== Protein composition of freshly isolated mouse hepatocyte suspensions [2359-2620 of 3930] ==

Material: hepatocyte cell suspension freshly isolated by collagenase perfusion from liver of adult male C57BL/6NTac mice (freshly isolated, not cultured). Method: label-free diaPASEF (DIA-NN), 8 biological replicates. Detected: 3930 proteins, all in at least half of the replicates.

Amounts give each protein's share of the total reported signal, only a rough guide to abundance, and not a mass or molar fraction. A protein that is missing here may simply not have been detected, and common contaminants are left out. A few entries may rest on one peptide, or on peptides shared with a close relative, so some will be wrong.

Symbol,Protein,Share (ppm),Seen in
Wnk1,Serine/threonine-protein kinase WNK1,28,8/8
Nup35,Nucleoporin NUP35,28,8/8
Tmem9,Proton-transporting V-type ATPase complex assembly regulator TMEM9,28,8/8
Nudt12,NAD-capped RNA hydrolase NUDT12,28,8/8
Plekha7,Pleckstrin homology domain-containing family A member 7,28,8/8
Ctnna2,Catenin alpha-2,28,6/8
Sppl2a,Signal peptide peptidase-like 2A,28,6/8
Tmem19,Transmembrane protein 19,28,7/8
Sgf29,SAGA-associated factor 29,27,8/8
Pgcka1,PDCD10 and GCKIII kinases-associated protein 1,27,8/8
Crtc1,CREB-regulated transcription coactivator 1,27,8/8
Trappc3,Trafficking protein particle complex subunit 3,27,8/8
Polr2m,DNA-directed RNA polymerase II subunit GRINL1A,27,8/8
Washc1,WASH complex subunit 1,27,8/8
Epb41l2,Band 4.1-like protein 2,27,8/8
Ckb,Creatine kinase B-type,27,7/8
Coasy,Bifunctional coenzyme A synthase,27,8/8
Ndufa6,NADH dehydrogenase [ubiquinone] 1 alpha subcomplex subunit 6,27,8/8
Cpd,Carboxypeptidase D,27,8/8
Q80X32,UPF0461 protein C5orf24 homolog,27,8/8
Mrps16,Small ribosomal subunit protein bS16m,27,8/8
Ap2a2,AP-2 complex subunit alpha-2,27,8/8
Ppt2,Lysosomal thioesterase PPT2,27,8/8
Lamc1,Laminin subunit gamma-1,27,8/8
Aplp2,Amyloid beta precursor like protein 2,27,8/8
Tpk1,Thiamine pyrophosphokinase 1,27,7/8
Faf2,FAS-associated factor 2,27,8/8
Prkab1,5'-AMP-activated protein kinase subunit beta-1,27,8/8
Bin3,Bridging integrator 3,27,7/8
Afg3l2,Mitochondrial inner membrane m-AAA protease component AFG3L2,27,8/8
Iars1,"Isoleucine--tRNA ligase, cytoplasmic",27,8/8
Znf428,Zinc finger protein 428,27,8/8
Psmd3,26S proteasome non-ATPase regulatory subunit 3,27,8/8
Cenpv,Centromere protein V,27,8/8
Isoc2b,Isochorismatase domain-containing protein 2B,27,8/8
Vdac2,Non-selective voltage-gated ion channel VDAC2,27,8/8
Eif4g2,Eukaryotic translation initiation factor 4 gamma 2,27,8/8
Cd59a,CD59A glycoprotein,27,8/8
Ceacam2,Cell adhesion molecule CEACAM2,27,8/8
Gigyf1,GRB10-interacting GYF protein 1,27,7/8
Csde1,Cold shock domain-containing protein E1,27,8/8
Fadd,FAS-associated death domain protein,27,8/8
Hacd3,Very-long-chain (3R)-3-hydroxyacyl-CoA dehydratase 3,27,8/8
Pter,N-acetyltaurine hydrolase,27,8/8
Myo1e,Unconventional myosin-Ie,27,8/8
Decr2,"Peroxisomal 2,4-dienoyl-CoA reductase [(3E)-enoyl-CoA-producing]",27,8/8
Rab2a,Ras-related protein Rab-2A,27,8/8
Angptl3,Angiopoietin-related protein 3,27,8/8
Twsg1,Twisted gastrulation protein homolog 1,27,8/8
Myl9,Myosin regulatory light polypeptide 9,26,7/8
Brd9,Bromodomain-containing protein 9,26,8/8
Irf3,Interferon regulatory factor 3,26,8/8
Ubl5,Ubiquitin-like protein 5,26,8/8
Ehd1,EH domain-containing protein 1,26,8/8
Ddb1,DNA damage-binding protein 1,26,8/8
Pak3,Serine/threonine-protein kinase PAK 3,26,8/8
Hccs,Holocytochrome c-type synthase,26,8/8
Myh10/Myh9,Myosin-10,26,8/8
Gsta2/Gsta1,Glutathione S-transferase A2,26,7/8
Polr2a,DNA-directed RNA polymerase II subunit RPB1,26,8/8
Mmtag2,Multiple myeloma tumor-associated protein 2 homolog,26,8/8
Col3a1,Collagen alpha-1(III) chain,26,7/8
Ndrg3,Protein NDRG3,26,8/8
Aspscr1,Tether containing UBX domain for GLUT4,26,8/8
Apeh,Acylamino-acid-releasing enzyme,26,7/8
Thnsl2,Threonine synthase-like 2,26,8/8
Mta2,Metastasis-associated protein MTA2,26,8/8
Entpd1,Ectonucleoside triphosphate diphosphohydrolase 1,26,7/8
Cops3,COP9 signalosome complex subunit 3,26,8/8
Sh3bp5,SH3 domain-binding protein 5,26,8/8
Custos,Protein CUSTOS,26,8/8
Tlr3,Toll-like receptor 3,26,8/8
Lsp1,Lymphocyte-specific protein 1,26,8/8
Psme3,Proteasome activator complex subunit 3,26,8/8
Rpp25l,Ribonuclease P protein subunit p25-like protein,26,7/8
Ess2,Splicing factor ESS-2 homolog,26,8/8
Chil3,Chitinase-like protein 3,26,8/8
Cd9,CD9 antigen,26,8/8
Ppp4r2,Serine/threonine-protein phosphatase 4 regulatory subunit 2,26,8/8
Lmbrd1,Lysosomal cobalamin transport escort protein LMBD1,26,8/8
Homer1,Homer protein homolog 1,26,8/8
Ctdsp1,Carboxy-terminal domain RNA polymerase II polypeptide A small phosphatase 1,26,8/8
Pik3r1,Phosphatidylinositol 3-kinase regulatory subunit alpha,26,8/8
Casc3,Protein CASC3,26,8/8
Cystm1,Cysteine-rich and transmembrane domain-containing protein 1,26,8/8
Nomo1,BOS complex subunit NOMO1,26,8/8
Lrrc47,Leucine-rich repeat-containing protein 47,26,8/8
Polb,DNA polymerase beta,26,8/8
Vcpip1,Deubiquitinating protein VCPIP1,25,8/8
Serpina6,Corticosteroid-binding globulin,25,8/8
Tada3,Transcriptional adapter 3,25,8/8
Polr1c,DNA-directed RNA polymerases I and III subunit RPAC1,25,7/8
Il6st,Interleukin-6 receptor subunit beta,25,8/8
Plxnb1,Plexin-B1,25,8/8
Mrpl46,Large ribosomal subunit protein mL46,25,8/8
Ccdc186,Coiled-coil domain-containing protein 186,25,8/8
Il18bp,Interleukin-18-binding protein,25,8/8
Aspg,60 kDa lysophospholipase,25,8/8
Syne2,Nesprin-2,25,8/8
Ppt1,Palmitoyl-protein thioesterase 1,25,8/8
Ociad2,OCIA domain-containing protein 2,25,8/8
Notch1,Neurogenic locus notch homolog protein 1,25,8/8
Hgh1,Protein HGH1 homolog,25,8/8
Coro1b,Coronin-1B,25,8/8
Eif6,Eukaryotic translation initiation factor 6,25,8/8
Ptrh2,"Peptidyl-tRNA hydrolase 2, mitochondrial",25,8/8
Emc8,ER membrane protein complex subunit 8,25,7/8
Tmem205,Transmembrane protein 205,25,8/8
Vwce,von Willebrand factor C and EGF domain-containing protein,25,8/8
Mcam,Cell surface glycoprotein MUC18,25,8/8
Slu7,Pre-mRNA-splicing factor SLU7,25,8/8
Uimc1,BRCA1-A complex subunit RAP80,25,8/8
Pdrg1,p53 and DNA damage-regulated protein 1,25,7/8
Pals1,Protein PALS1,25,8/8
Exosc6,Exosome complex component MTR3,25,8/8
Znf830,Zinc finger protein 830,25,8/8
Eif2s3x,"Eukaryotic translation initiation factor 2 subunit 3, X-linked",25,8/8
Pxmp2,Peroxisomal membrane protein 2,25,8/8
Synrg,Synergin gamma,25,8/8
Prxl2a,Peroxiredoxin-like 2A,25,8/8
Bicd2,Protein bicaudal D homolog 2,25,8/8
Tmem9b,Transmembrane protein 9B,25,8/8
Nin,Ninein,25,7/8
Washc3,WASH complex subunit 3,25,8/8
Snrnp200,U5 small nuclear ribonucleoprotein 200 kDa helicase,25,8/8
Ei24,Etoposide-induced protein 2.4,25,6/8
Mrpl37,Large ribosomal subunit protein mL37,25,8/8
Ppp1r14b,Protein phosphatase 1 regulatory subunit 14B,25,8/8
Dnajb11,DnaJ homolog subfamily B member 11,25,8/8
Ndufs7,"NADH dehydrogenase [ubiquinone] iron-sulfur protein 7, mitochondrial",25,8/8
B4galnt1,"Beta-1,4 N-acetylgalactosaminyltransferase 1",25,8/8
Fhl3,Four and a half LIM domains protein 3,25,7/8
Mrfap1,MORF4 family-associated protein 1,25,8/8
Lta4h,Leukotriene A-4 hydrolase,25,8/8
Rpl21,Large ribosomal subunit protein eL21,25,7/8
Gfra1,GDNF family receptor alpha-1,25,7/8
Hsd17b6,17-beta-hydroxysteroid dehydrogenase type 6,25,8/8
Dhtkd1,2-oxoadipate dehydrogenase complex component E1,25,8/8
Bcl9l,B-cell CLL/lymphoma 9-like protein,24,8/8
Gatad2b,Transcriptional repressor p66-beta,24,8/8
Slc2a2,"Solute carrier family 2, facilitated glucose transporter member 2",24,8/8
Pagr1a,PAXIP1-associated glutamate-rich protein 1A,24,8/8
Zng1,Zinc-regulated GTPase metalloprotein activator 1,24,8/8
Phyhd1,Phytanoyl-CoA dioxygenase domain-containing protein 1,24,8/8
Vps4a,Vacuolar protein sorting-associated protein 4A,24,8/8
Rere,Arginine-glutamic acid dipeptide repeats protein,24,7/8
Angptl4,Angiopoietin-related protein 4,24,7/8
Tbc1d10b,TBC1 domain family member 10B,24,7/8
Ubr7,Putative E3 ubiquitin-protein ligase UBR7,24,8/8
Ndufb1,NADH dehydrogenase [ubiquinone] 1 beta subcomplex subunit 1,24,7/8
Zfand3,AN1-type zinc finger protein 3,24,8/8
Actbl2,Beta-actin-like protein 2,24,8/8
Afm,Afamin,24,8/8
Wbp4,WW domain-binding protein 4,24,8/8
Pum1,Pumilio homolog 1,24,8/8
Ndufb2,"NADH dehydrogenase [ubiquinone] 1 beta subcomplex subunit 2, mitochondrial",24,8/8
Psma6,Proteasome subunit alpha type-6,24,8/8
Tars1,"Threonine--tRNA ligase 1, cytoplasmic",24,7/8
Med28,Mediator of RNA polymerase II transcription subunit 28,24,8/8
Cmas,N-acylneuraminate cytidylyltransferase,24,8/8
Synpo,Synaptopodin,24,8/8
Gabarapl1,Gamma-aminobutyric acid receptor-associated protein-like 1,24,8/8
Tmcc3,Transmembrane and coiled-coil domain protein 3,24,8/8
Flot1,Flotillin-1,24,8/8
Acmsd,2-amino-3-carboxymuconate-6-semialdehyde decarboxylase,24,8/8
Lrrc20,Leucine-rich repeat-containing protein 20,24,8/8
Etf1,Eukaryotic peptide chain release factor subunit 1,24,8/8
Ndufb5,"NADH dehydrogenase [ubiquinone] 1 beta subcomplex subunit 5, mitochondrial",24,7/8
Nfia,Nuclear factor 1 A-type,24,8/8
Sgk2,Serine/threonine-protein kinase Sgk2,24,8/8
Borcs6,BLOC-1-related complex subunit 6,24,8/8
Ruvbl1,RuvB-like 1,24,8/8
Orm1,Alpha-1-acid glycoprotein 1,24,7/8
Picalm,Phosphatidylinositol-binding clathrin assembly protein,24,8/8
Gpbp1l1,Vasculin-like protein 1,24,8/8
Ppig,Peptidyl-prolyl cis-trans isomerase G,24,8/8
Uchl5,Ubiquitin carboxyl-terminal hydrolase isozyme L5,24,7/8
Uggt1,UDP-glucose:glycoprotein glucosyltransferase 1,24,8/8
Rpl32,Large ribosomal subunit protein eL32,24,8/8
Aif1,Allograft inflammatory factor 1,24,8/8
Timm10b,Mitochondrial import inner membrane translocase subunit Tim10 B,24,8/8
Commd1,COMM domain-containing protein 1,24,8/8
Nelfa,Negative elongation factor A,24,8/8
Bag2,BAG family molecular chaperone regulator 2,24,8/8
Cobl,Protein cordon-bleu,24,8/8
Mertk,Tyrosine-protein kinase Mer,24,8/8
Coq4,"Ubiquinone biosynthesis protein COQ4 homolog, mitochondrial",24,8/8
Hnrnpul1,Heterogeneous nuclear ribonucleoprotein U-like protein 1,24,8/8
Zc3h13,Zinc finger CCCH domain-containing protein 13,24,8/8
Sntb1,Beta-1-syntrophin,24,8/8
D17h6s53e,Uncharacterized protein C6orf47 homolog,24,7/8
Dtx3l,E3 ubiquitin-protein ligase DTX3L,24,8/8
Rap1b,Ras-related protein Rap-1b,24,8/8
Pkig,cAMP-dependent protein kinase inhibitor gamma,23,8/8
Hpse,Heparanase,23,8/8
Sult1b1,Sulfotransferase 1B1,23,7/8
Gmfb,Glia maturation factor beta,23,8/8
Cttnbp2nl,CTTNBP2 N-terminal-like protein,23,8/8
Lbh,Protein LBH,23,8/8
Add1,Alpha-adducin,23,8/8
Agpat2,1-acyl-sn-glycerol-3-phosphate acyltransferase beta,23,8/8
Ahdc1,Transcription factor Gibbin,23,7/8
Cars1,"Cysteine--tRNA ligase, cytoplasmic",23,8/8
Ccdc97,Coiled-coil domain-containing protein 97,23,8/8
Gskip,GSK3B-interacting protein,23,8/8
Rprd1b,Regulation of nuclear pre-mRNA domain-containing protein 1B,23,8/8
Hdhd5,Haloacid dehalogenase-like hydrolase domain-containing 5,23,8/8
Siae,Sialate O-acetylesterase,23,8/8
Mblac1,Metallo-beta-lactamase domain-containing protein 1,23,7/8
Rala,Ras-related protein Ral-A,23,8/8
Tgoln1,Trans-Golgi network integral membrane protein 1,23,8/8
Irf2bp2/Irf2bpl,Interferon regulatory factor 2-binding protein 2,23,8/8
Cideb,Lipid transferase CIDEB,23,7/8
Sacm1l,Phosphatidylinositol-3-phosphatase SAC1,23,8/8
Sh3glb1,Endophilin-B1,23,8/8
Nup42,Nucleoporin NUP42,23,8/8
Hnmt,Histamine N-methyltransferase,23,7/8
Bacc1,BPTF-associated chromatin complex component 1,23,8/8
Naga,Alpha-N-acetylgalactosaminidase,23,8/8
Max,Protein max,23,8/8
Preb,Guanine nucleotide-exchange factor SEC12,23,8/8
Cc2d1a,Coiled-coil and C2 domain-containing protein 1A,23,8/8
Pspc1,Paraspeckle component 1,23,7/8
Selenok,Selenoprotein K,23,8/8
Tmem230,Transmembrane protein 230,23,8/8
Zhx3,Zinc fingers and homeoboxes protein 3,23,8/8
Ptpn12,Tyrosine-protein phosphatase non-receptor type 12,23,7/8
Snx12,Sorting nexin-12,23,8/8
Kpna2,Importin subunit alpha-1,23,8/8
Psmb8,Proteasome subunit beta type-8,23,8/8
Man2a1,Alpha-mannosidase 2,23,8/8
Pag1,Phosphoprotein associated with glycosphingolipid-enriched microdomains 1,23,8/8
Col1a1,Collagen alpha-1(I) chain,23,8/8
Dnajb4,DnaJ homolog subfamily B member 4,23,8/8
Kpna3,Importin subunit alpha-4,23,8/8
Tcea3,Transcription elongation factor A protein 3,23,8/8
Eif4g3,Eukaryotic translation initiation factor 4 gamma 3,23,8/8
Gsr,"Glutathione reductase, mitochondrial",23,8/8
Ebp,"3-beta-hydroxysteroid-Delta(8),Delta(7)-isomerase",23,8/8
Plec,Plectin,23,8/8
Tfrc,Transferrin receptor protein 1,23,8/8
Polr1d,DNA-directed RNA polymerases I and III subunit RPAC2,23,8/8
Srpra,Signal recognition particle receptor subunit alpha,23,8/8
Atic,Bifunctional purine biosynthesis protein ATIC,23,8/8
Fetub,Fetuin-B,23,8/8
Creb3l3,Cyclic AMP-responsive element-binding protein 3-like protein 3,23,8/8
Acaca,Acetyl-CoA carboxylase 1,23,8/8
Cldn3,Claudin-3,23,7/8
Top2b,DNA topoisomerase 2-beta,23,8/8
Pld3,5'-3' exonuclease PLD3,23,8/8
Lsm6,U6 snRNA-associated Sm-like protein LSm6,23,7/8
Sfswap,"Splicing factor, suppressor of white-apricot homolog",23,8/8
Dync1h1,Cytoplasmic dynein 1 heavy chain 1,23,8/8
Mocs1,Molybdenum cofactor biosynthesis protein 1,22,8/8
Ubtd1,Ubiquitin domain-containing protein 1,22,8/8
Nefl,Neurofilament light polypeptide,22,8/8
Acbd6,Acyl-CoA-binding domain-containing protein 6,22,8/8
Q8WUR0,Protein C19orf12 homolog,22,8/8
Mzt2,Mitotic-spindle organizing protein 2,22,7/8
Hsd17b12,Very-long-chain 3-oxoacyl-CoA reductase,22,8/8
Ogfr,Opioid growth factor receptor,22,8/8
Tomm5,Mitochondrial import receptor subunit TOM5 homolog,22,8/8